TGGT1_257160 Uncharacterized protein, Toxoplasma gondii

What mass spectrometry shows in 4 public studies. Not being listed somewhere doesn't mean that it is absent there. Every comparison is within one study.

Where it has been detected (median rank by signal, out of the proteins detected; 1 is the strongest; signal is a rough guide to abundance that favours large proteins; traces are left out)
* cultured cells | #1700 of 2600 (1 study)
* tachyzoites | #2400 of 4800 (2 studies)

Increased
* 1% oxygen vs 21% oxygen, in parasites with wild-type TgPRO — Toxoplasma gondii tachyzoites (RH dKU80 background) complemented with TgPRO, grown in human fibroblasts and isolated — 1.6x (n=3)
* 1% oxygen vs 21% oxygen, in parasites with RNA-binding-deficient TgPRO mutant — Toxoplasma gondii tachyzoites (RH dKU80 background) complemented with TgPRO, grown in human fibroblasts and isolated — 1.4x (n=3)